snrpc, U1 small nuclear ribonucleoprotein C, Danio rerio

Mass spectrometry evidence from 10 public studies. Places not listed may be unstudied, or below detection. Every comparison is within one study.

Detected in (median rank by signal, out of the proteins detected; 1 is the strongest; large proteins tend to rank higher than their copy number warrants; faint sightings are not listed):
  retina	#260 of 1300 (1 study)
  endothelial cells	#740 of 2000 (1 study)
  brain	#550 of 800 (1 study)
  larva	#1700 of 3700 (2 studies, 610 to 2700)
  larval trunk	#2400 of 5700 (1 study)
  eye	#1700 of 2700 (1 study)
  liver	#2900 of 5200 (1 study)
  ventricle	#3200 of 5000 (1 study)
  embryo	#4800 of 7700 (1 study)